**Trim58, E3 ubiquitin-protein ligase TRIM58, Mus musculus**

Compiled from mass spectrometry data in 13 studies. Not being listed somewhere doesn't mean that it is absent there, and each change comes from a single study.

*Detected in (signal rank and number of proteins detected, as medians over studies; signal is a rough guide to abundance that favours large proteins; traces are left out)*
• reticulocytes [no. 500 of 2000 (1 study)]
• NIH-3T3 cells [no. 2800 of 5700 (1 study)]
• bone marrow [no. 4100 of 7600 (2 studies, 3600 to 4700)]
• spleen [no. 4500 of 8200 (6 studies, 2800 to 5200)]
• pelvis [no. 4100 of 6100 (1 study)]
• femur [no. 4300 of 6200 (1 study)]
• thoracic aorta [no. 5200 of 7900 (1 study)]

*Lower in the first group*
• Slc6a6 (TauT) knockout vs wild type — Lin-negative leukemia stem cells sorted from spleens of leukemic mice — 2.4× (n=5)
• Maea conditional knockout (Vav1-Cre) vs wild type — sorted blood reticulocytes of mice — 1.3× (n=2)
• 4 weeks vs 1 week of age — spleen of C57BL/6J mice — 1.8× (n=10)
• 8 weeks vs 4 weeks of age — spleen of C57BL/6J mice — 1.8× (n=10)

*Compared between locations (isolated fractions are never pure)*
• lung vs liver, ZT7 — Mus musculus nuclear extract — quantified only in Lung ZT7 (n=3)